# VIT_11s0052g00030, K Homology domain-containing protein, Vitis vinifera

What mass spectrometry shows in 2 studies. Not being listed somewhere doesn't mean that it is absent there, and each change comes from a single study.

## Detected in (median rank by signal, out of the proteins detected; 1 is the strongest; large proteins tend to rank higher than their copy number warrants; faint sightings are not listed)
* leaf petiole (Vitis vinifera with Grapevine red blotch virus): no. 710 of 4000 (1 study)
* leaf petiole: no. 760 of 3900 (1 study)
* berry mesocarp: no. 900 of 1400 (1 study)
* leaf: no. 1500 of 2900 (1 study)
* leaf (Vitis vinifera with Grapevine red blotch virus): no. 1500 of 3000 (1 study)
* young leaf (Vitis vinifera with Grapevine red blotch virus): no. 1400 of 2400 (1 study)
* young leaf: no. 1400 of 2400 (1 study)

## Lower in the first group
* veraison vs pre-veraison — berry mesocarp of Niagara Rosada grapevine — 1.6× (n=3)